Proteome of acetate-tolerized Pseudomonas putida isolate 4P grown on glucose [1-184 of 1842]

Isolate 4P is an acetate- and isoprenol-tolerant clone recovered from a Pseudomonas putida KT2440 strain lacking its isoprenol degradation genes (PP_2675, PP_2676), after mutagenic growth on acetate with inhibitory isoprenol. The isolate was cultured in M9 minimal medium with glucose as sole carbon source and harvested in exponential phase for label-free whole-cell proteomics.

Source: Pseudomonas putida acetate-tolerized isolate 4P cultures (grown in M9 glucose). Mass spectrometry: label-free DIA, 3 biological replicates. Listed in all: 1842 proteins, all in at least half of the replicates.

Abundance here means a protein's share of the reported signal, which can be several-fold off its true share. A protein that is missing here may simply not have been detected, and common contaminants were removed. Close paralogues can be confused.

| rank | gene | description | abundance (ppm) |
| --- | --- | --- | --- |
| 1 | tufB | Elongation factor Tu-B | 36000 |
| 2 | fusA | Elongation factor G 1 | 20000 |
| 3 | rpoC | DNA-directed RNA polymerase subunit beta' | 13000 |
| 4 | rpoB | DNA-directed RNA polymerase subunit beta | 12000 |
| 5 | groEL | Chaperonin GroEL | 12000 |
| 6 | rplB | Large ribosomal subunit protein uL2 | 9400 |
| 7 | rpsA | 30S ribosomal protein S1 | 9400 |
| 8 | aceE | Pyruvate dehydrogenase E1 component | 9100 |
| 9 | dnaK | Chaperone protein DnaK | 8400 |
| 10 | PP_4012 | Isocitrate dehydrogenase, NADP-dependent, monomeric-type | 8200 |
| 11 | atpD | ATP synthase subunit beta | 8100 |
| 12 | atpA | ATP synthase subunit alpha | 7700 |
| 13 | rplC | Large ribosomal subunit protein uL3 | 7700 |
| 14 | rplA | Large ribosomal subunit protein uL1 | 7400 |
| 15 | tsf | Elongation factor Ts | 6900 |
| 16 | acnB | Aconitate hydratase B | 6600 |
| 17 | gltB | Glutamate synthase, large subunit | 6500 |
| 18 | carB | Carbamoyl phosphate synthase large chain | 6300 |
| 19 | rplE | Large ribosomal subunit protein uL5 | 6200 |
| 20 | purL | Phosphoribosylformylglycinamidine synthase | 6100 |
| 21 | sucC | Succinate--CoA ligase [ADP-forming] subunit beta | 5800 |
| 22 | PP_1084 | Antioxidant, AhpC/Tsa family | 5800 |
| 23 | pnp | Polyribonucleotide nucleotidyltransferase | 5700 |
| 24 | rpsD | Small ribosomal subunit protein uS4 | 5700 |
| 25 | htpG | Chaperone protein HtpG | 5400 |
| 26 | kgdA | 2-oxoglutarate dehydrogenase, E1 component | 5400 |
| 27 | rpsH | Small ribosomal subunit protein uS8 | 5300 |
| 28 | ilvC | Ketol-acid reductoisomerase (NADP(+)) | 5300 |
| 29 | oadA | Oxaloacetate decarboxylase, alpha subunit | 5200 |
| 30 | rpsC | Small ribosomal subunit protein uS3 | 4800 |
| 31 | rpsB | Small ribosomal subunit protein uS2 | 4700 |
| 32 | rplI | Large ribosomal subunit protein bL9 | 4600 |
| 33 | rne | Ribonuclease E | 4600 |
| 34 | rpsG | Small ribosomal subunit protein uS7 | 4600 |
| 35 | rpsJ | Small ribosomal subunit protein uS10 | 4400 |
| 36 | arcA | Arginine deiminase | 4400 |
| 37 | rplJ | Large ribosomal subunit protein uL10 | 4300 |
| 38 | infB | Translation initiation factor IF-2 | 4300 |
| 39 | maeB | Malic enzyme | 4300 |
| 40 | tig | Trigger factor | 4200 |
| 41 | glnA | Glutamine synthetase | 4100 |
| 42 | rplP | Large ribosomal subunit protein uL16 | 4100 |
| 43 | gap-2 | Glyceraldehyde-3-phosphate dehydrogenase | 4100 |
| 44 | nrdA | Ribonucleoside-diphosphate reductase | 4000 |
| 45 | lpdG | Dihydrolipoyl dehydrogenase | 3900 |
| 46 | rpsE | Small ribosomal subunit protein uS5 | 3800 |
| 47 | kgdB | Dihydrolipoyllysine-residue succinyltransferase component of 2-oxoglutarate dehydrogenase complex | 3700 |
| 48 | sucD | Succinyl-CoA ligase | 3700 |
| 49 | argG | Argininosuccinate synthase | 3600 |
| 50 | ppsA | Phosphoenolpyruvate synthase | 3500 |
| 51 | rplK | Large ribosomal subunit protein uL11 | 3500 |
| 52 | rplY | Large ribosomal subunit protein bL25 | 3400 |
| 53 | accC-2 | Acetyl-CoA carboxylase, biotin carboxylase | 3400 |
| 54 | PP_1786 | Glycosyl transferase, putative | 3400 |
| 55 | rpsK | Small ribosomal subunit protein uS11 | 3400 |
| 56 | aceF | Acetyltransferase component of pyruvate dehydrogenase complex | 3200 |
| 57 | rpsI | Small ribosomal subunit protein uS9 | 3200 |
| 58 | aspS | Aspartate--tRNA(Asp/Asn) ligase | 3200 |
| 59 | oprF | Outer membrane protein OprF | 3200 |
| 60 | rplD | Large ribosomal subunit protein uL4 | 3200 |
| 61 | rplS | Large ribosomal subunit protein bL19 | 3100 |
| 62 | gap-1 | Glyceraldehyde-3-phosphate dehydrogenase | 3100 |
| 63 | rplO | Large ribosomal subunit protein uL15 | 3100 |
| 64 | pykA | Pyruvate kinase | 3100 |
| 65 | rplU | Large ribosomal subunit protein bL21 | 3000 |
| 66 | rplM | Large ribosomal subunit protein uL13 | 3000 |
| 67 | rpoA | DNA-directed RNA polymerase subunit alpha | 2900 |
| 68 | oprI | Outer membrane lipoprotein OprI | 2900 |
| 69 | glyA2 | Serine hydroxymethyltransferase 2 | 2900 |
| 70 | rhlE | ATP-dependent RNA helicase RhlE | 2900 |
| 71 | leuS | Leucine--tRNA ligase | 2800 |
| 72 | PP_1015 | Sugar ABC transporter, periplasmic sugar-binding protein | 2800 |
| 73 | metK | S-adenosylmethionine synthase | 2800 |
| 74 | gltA | Citrate synthase | 2800 |
| 75 | rpsF | Small ribosomal subunit protein bS6 | 2700 |
| 76 | valS | Valine--tRNA ligase | 2700 |
| 77 | tyrB-1 | Aromatic-amino-acid aminotransferase | 2500 |
| 78 | guaA | GMP synthase [glutamine-hydrolyzing] | 2500 |
| 79 | ilvD | Dihydroxy-acid dehydratase | 2500 |
| 80 | deaD | ATP-dependent RNA helicase DeaD | 2500 |
| 81 | rpsS | Small ribosomal subunit protein uS19 | 2500 |
| 82 | pal | Peptidoglycan-associated lipoprotein | 2500 |
| 83 | rplL | Large ribosomal subunit protein bL12 | 2500 |
| 84 | rplN | Large ribosomal subunit protein uL14 | 2500 |
| 85 | cysNC | Sulfate adenylyltransferase subunit 1 | 2400 |
| 86 | eda | 2-dehydro-3-deoxyphosphogluconate aldolase/4-hydroxy-2-oxoglutarate aldolase | 2400 |
| 87 | atpF | ATP synthase subunit b | 2400 |
| 88 | serA | D-3-phosphoglycerate dehydrogenase | 2400 |
| 89 | PP_3784 | Conserved domain protein | 2400 |
| 90 | PP_5044 | GTP-binding protein TypA/BipA | 2400 |
| 91 | pgl | 6-phosphogluconolactonase | 2400 |
| 92 | clpB | Chaperone protein ClpB | 2400 |
| 93 | PP_4473 | Aspartate kinase | 2400 |
| 94 | rpsU | Small ribosomal subunit protein bS21 | 2400 |
| 95 | sdhA | Succinate dehydrogenase flavoprotein subunit | 2300 |
| 96 | fliC | Flagellin | 2300 |
| 97 | alaS | Alanine--tRNA ligase | 2300 |
| 98 | rplF | Large ribosomal subunit protein uL6 | 2300 |
| 99 | rho | Transcription termination factor Rho | 2300 |
| 100 | nusA | Transcription termination/antitermination protein NusA | 2200 |
| 101 | rplX | Large ribosomal subunit protein uL24 | 2200 |
| 102 | gyrA | DNA gyrase subunit A | 2200 |
| 103 | edd | 6-phosphogluconate dehydratase | 2200 |
| 104 | ileS | Isoleucine--tRNA ligase | 2200 |
| 105 | rpsP | Small ribosomal subunit protein bS16 | 2200 |
| 106 | nuoG | NADH-quinone oxidoreductase subunit G | 2100 |
| 107 | lysS | Lysine--tRNA ligase | 2100 |
| 108 | PP_0897 | Fumarate hydratase, class I | 2100 |
| 109 | trpB | Tryptophan synthase beta chain | 2000 |
| 110 | purB | Adenylosuccinate lyase | 2000 |
| 111 | ilvB | Acetolactate synthase | 2000 |
| 112 | PP_2080 | NAD-specific glutamate dehydrogenase | 2000 |
| 113 | cysI | Sulphite reductase hemoprotein, beta subunit | 2000 |
| 114 | rplT | Large ribosomal subunit protein bL20 | 2000 |
| 115 | PP_0913 | Imelysin-like domain-containing protein | 2000 |
| 116 | proC-1 | Pyrroline-5-carboxylate reductase | 2000 |
| 117 | arcB | Ornithine carbamoyltransferase, catabolic | 1900 |
| 118 | PP_2006 | Protein OrfX2/OrfX3/P47 domain-containing protein | 1900 |
| 119 | rpsL | Small ribosomal subunit protein uS12 | 1900 |
| 120 | PP_2928 | Saccharopine dehydrogenase | 1900 |
| 121 | purH | Bifunctional purine biosynthesis protein PurH | 1900 |
| 122 | pheT | Phenylalanine--tRNA ligase beta subunit | 1900 |
| 123 | leuA | 2-isopropylmalate synthase | 1900 |
| 124 | pyrG | CTP synthase | 1900 |
| 125 | gyrB | DNA gyrase subunit B | 1900 |
| 126 | rplV | Large ribosomal subunit protein uL22 | 1800 |
| 127 | accC-1 | Acetyl-CoA carboxylase, biotin carboxylase | 1800 |
| 128 | eno | Enolase | 1800 |
| 129 | PP_3781 | Oxygen-independent Coproporphyrinogen III oxidase family protein | 1800 |
| 130 | PP_1018 | Sugar ABC transporter, ATP-binding subunit | 1800 |
| 131 | gltD | Glutamate synthase, small subunit | 1800 |
| 132 | tolC | Agglutination protein | 1800 |
| 133 | lon-2 | Lon protease | 1800 |
| 134 | rpsQ | Small ribosomal subunit protein uS17 | 1800 |
| 135 | metG | Methionine--tRNA ligase | 1800 |
| 136 | PP_4202 | Electron transfer flavoprotein, beta subunit | 1800 |
| 137 | secA | Protein translocase subunit SecA | 1700 |
| 138 | nuoC | NADH-quinone oxidoreductase subunit C/D | 1700 |
| 139 | rpsM | Small ribosomal subunit protein uS13 | 1700 |
| 140 | thiC | Phosphomethylpyrimidine synthase | 1700 |
| 141 | groES | Co-chaperonin GroES | 1700 |
| 142 | tufA | Elongation factor Tu-A | 1700 |
| 143 | PP_0674 | ABC transporter, ATP-binding protein | 1700 |
| 144 | hupB | DNA-binding protein HU-beta | 1700 |
| 145 | purA | Adenylosuccinate synthetase | 1700 |
| 146 | atpG | ATP synthase gamma chain | 1600 |
| 147 | iscS | Cysteine desulfurase IscS | 1600 |
| 148 | zwf-1 | Glucose-6-phosphate 1-dehydrogenase | 1600 |
| 149 | tktA | Transketolase | 1600 |
| 150 | rpmB | Large ribosomal subunit protein bL28 | 1600 |
| 151 | leuC | 3-isopropylmalate dehydratase large subunit | 1600 |
| 152 | glyS | Glycine--tRNA ligase beta subunit | 1600 |
| 153 | rplW | Large ribosomal subunit protein uL23 | 1600 |
| 154 | rpmC | Large ribosomal subunit protein uL29 | 1600 |
| 155 | rpmA | Large ribosomal subunit protein bL27 | 1600 |
| 156 | katG | Catalase-peroxidase | 1600 |
| 157 | davD | Glutarate-semialdehyde dehydrogenase | 1600 |
| 158 | dapD | 2,3,4,5-tetrahydropyridine-2,6-dicarboxylate N-succinyltransferase | 1600 |
| 159 | prs | Ribose-phosphate pyrophosphokinase | 1500 |
| 160 | fpr | Ferredoxin--NADP reductase | 1500 |
| 161 | gmd | GDP-mannose 4,6-dehydratase | 1500 |
| 162 | clpX | ATP-dependent Clp protease ATP-binding subunit ClpX | 1500 |
| 163 | ftsH | ATP-dependent zinc metalloprotease FtsH | 1500 |
| 164 | rpoD | RNA polymerase sigma factor RpoD | 1500 |
| 165 | fda | Fructose-1,6-bisphosphate aldolase | 1500 |
| 166 | PP_4201 | Electron transfer flavoprotein, alpha subunit | 1500 |
| 167 | PP_3775 | Sarcosine oxidase, putative | 1500 |
| 168 | pepN | Aminopeptidase N | 1500 |
| 169 | PP_0397 | Protein kinase | 1500 |
| 170 | murA | UDP-N-acetylglucosamine 1-carboxyvinyltransferase | 1500 |
| 171 | argH | Argininosuccinate lyase | 1500 |
| 172 | rplR | Large ribosomal subunit protein uL18 | 1500 |
| 173 | infC | Translation initiation factor IF-3 | 1500 |
| 174 | ftsZ | Cell division protein FtsZ | 1500 |
| 175 | PP_0545 | Aldehyde dehydrogenase family protein | 1400 |
| 176 | PP_1780 | Mannosyltransferase, putative | 1400 |
| 177 | ftsA | Cell division protein ftsA | 1400 |
| 178 | proS | Proline--tRNA ligase | 1400 |
| 179 | PP_4448 | Helicase HerA central domain-containing protein | 1400 |
| 180 | adk | Adenylate kinase | 1400 |
| 181 | leuB | 3-isopropylmalate dehydrogenase | 1400 |
| 182 | PP_3839 | Alcohol dehydrogenase, zinc-containing | 1400 |
| 183 | kguD | 2-ketogluconate 6-phosphate reductase | 1400 |
| 184 | potF-2 | Putrescine ABC transporter, periplasmic putrescine-binding protein | 1400 |

Elongation factors Tu and G and RNA polymerase subunits lead the list, with pyruvate dehydrogenase, isocitrate dehydrogenase and aconitase representing central carbon metabolism. Glutamate synthase, carbamoyl phosphate synthase and the purine biosynthesis enzyme PurL are also highly ranked.